## Metabolites and lipids detected in human liver cancer cell lines

Cell lines derived from liver tumours were grown without treatment and profiled by LC-MS for small polar metabolites and lipids. The group is mixed. Most lines come from hepatocellular carcinoma, a few from hepatoblastoma or other liver cancers, and they differ widely in how much hepatocyte function they keep.

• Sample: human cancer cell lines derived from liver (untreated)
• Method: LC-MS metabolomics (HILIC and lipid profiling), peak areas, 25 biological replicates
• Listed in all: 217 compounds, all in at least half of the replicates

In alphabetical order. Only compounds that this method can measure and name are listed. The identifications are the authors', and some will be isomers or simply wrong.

• 1-Methylnicotinamide
• 2'-Deoxyadenosine
• 2'-Deoxycytidine
• 2-Aminoadipic acid
• 2-Hydroxybutyric acid
• 2-Hydroxyglutaric acid
• 2-Oxoglutaric acid
• 3-Methyladipic acid or Pimelic acid
• 3-Phosphoglyceric acid
• 4-Pyridoxic acid
• 5-Hydroxyindoleacetic acid
• 6-Phosphogluconic acid
• Acetylcholine
• Acetylglycine
• Aconitic acid
• Adenine
• Adenosine
• Adipic acid
• Alanine
• Allantoin
• AMP
• Anserine
• Anthranilic acid
• Arginine
• Asparagine
• Aspartic acid
• beta-Alanine
• Betaine
• Butyrylcarnitine or Isobutyrylcarnitine
• cAMP
• CAR 12:0
• CAR 14:0
• CAR 16:0
• CAR 18:0
• CAR 18:1
• CAR 20:4
• CAR 2:0
• CAR 3:0
• CAR 3:0;DC
• CAR 6:0
• Carnitine
• Carnosine
• CE 14:0
• CE 16:0
• CE 16:1
• CE 18:0
• CE 18:1
• CE 18:2
• CE 18:3
• CE 20:3
• CE 20:4
• CE 20:5
• CE 22:6
• Choline
• Citric acid
• Citrulline
• CMP
• Creatine
• Creatinine
• Cystathionine
• Cytidine
• dCMP
• DG 34:1
• DG 34:2
• DG 36:1
• DG 36:2
• Dihydroxyacetone phosphate or Glyceraldehyde 3-phosphate
• Dimethylglycine
• Erythrose 4-phosphate
• Fumaric acid or Maleic acid or 2-Oxoisovaleric acid
• GABA
• Gamma-butyrobetaine
• Glucuronic acid
• Glutamic acid
• Glutamine
• Glutathione
• Glutathione disulfide
• Glycerol 3-phosphate
• Glycerophosphocholine
• Glycine
• Glycodeoxycholic acid or Glycochenodeoxycholic acid
• GMP
• Guanosine
• Heptanoylcarnitine
• Hexose
• Hexose phosphate
• Hippuric acid
• Histidine
• Homocysteine
• Hydroxyproline
• Hypoxanthine
• Inosine
• Inositol
• Isocitric acid
• Isoleucine
• Kynurenic acid
• Kynurenine
• Lactic acid
• Leucine
• LPC 14:0
• LPC 16:0
• LPC 16:1
• LPC 18:0
• LPC 18:1
• LPC 18:2
• LPC 20:3
• LPC 20:4
• LPC 22:6
• LPE 16:0
• LPE 18:0
• LPE 18:1
• LPE 20:4
• LPE 22:6
• Lysine
• Malic acid
• Malondialdehyde
• Methionine
• Methionine sulfoxide
• N-Carbamoyl-beta-alanine
• NAD+
• NADP+
• Nicotinamide
• NMMA
• Ornithine
• Oxalic acid
• Pantothenic acid
• PC 32:0
• PC 32:1
• PC 32:2
• PC 34:1
• PC 34:2
• PC 34:3
• PC 34:4
• PC 36:1
• PC 36:2
• PC 36:3
• PC 36:4
• PC 38:2
• PC 38:4
• PC 38:5
• PC 38:6
• PC 40:6
• Phenylalanine
• Phosphocreatine
• Phosphoenolpyruvic acid
• Proline
• Putrescine
• Pyroglutamic acid
• Ribose 5-phosphate or Ribulose 5-phosphate
• S-Adenosylhomocysteine
• Sarcosine
• Serine
• Serotonin
• SM 34:1;O2
• SM 34:2;O2
• SM 40:1;O2
• SM with a 14:0 acyl chain
• SM with a 18:0 acyl chain
• SM with a 18:1 acyl chain
• SM with a 18:2 acyl chain
• SM with a 22:1 acyl chain
• SM with a 24:0 acyl chain
• SM with a 24:1 acyl chain
• Sorbitol
• Succinic acid or Methylmalonic acid
• Symmetric dimethylarginine or Asymmetric dimethylarginine
• Taurine
• Taurocholic acid
• Taurodeoxycholic acid or Taurochenodeoxycholic acid
• TG 46:0
• TG 46:1
• TG 46:2
• TG 48:0
• TG 48:1
• TG 48:2
• TG 48:3
• TG 50:0
• TG 50:1
• TG 50:2
• TG 50:3
• TG 52:1
• TG 52:2
• TG 52:3
• TG 52:4
• TG 52:5
• TG 54:1
• TG 54:2
• TG 54:3
• TG 54:4
• TG 54:5
• TG 54:6
• TG 54:7
• TG 56:2
• TG 56:3
• TG 56:4
• TG 56:5
• TG 56:6
• TG 56:7
• TG 56:8
• TG 58:6
• TG 58:7
• TG 58:8
• Thiamine
• Threonine
• Thymidine
• Thymine
• Tryptophan
• Tyrosine
• UDP-galactose or UDP-glucose
• UMP
• Uracil
• Uric acid
• Uridine
• Valerylcarnitine or Isovalerylcarnitine or 2-Methylbutyroylcarnitine
• Valine
• Xanthine
• Xanthosine

Besides core metabolites, the panel includes urea-cycle intermediates such as ornithine and citrulline, bile acid conjugates and extensive triglyceride and cholesteryl ester species. Some liver lines can make bile acids, but serum in the medium is another possible source.